CHCHD4 CHCH domain-containing protein in Gallus gallus

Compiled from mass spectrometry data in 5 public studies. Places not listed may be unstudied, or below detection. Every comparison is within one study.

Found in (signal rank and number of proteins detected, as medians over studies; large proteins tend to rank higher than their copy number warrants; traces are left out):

liver	rank 1400 of 5300 (1 study)
brain	rank 2000 of 6300 (1 study)
midbrain	rank 2700 of 5800 (1 study)
DT40 cells	rank 2900 of 6100 (1 study)
chondrogenic micromass culture	rank 3500 of 5900 (1 study)

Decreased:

day 15 vs day 1 of chondrogenic culture — chondrogenic micromass cultures from chicken embryonic limb bud chondroprogenitor cells — 5.1× (n=3)
day 6 vs day 1 of chondrogenic culture — chondrogenic micromass cultures from chicken embryonic limb bud chondroprogenitor cells — 5.9× (n=3)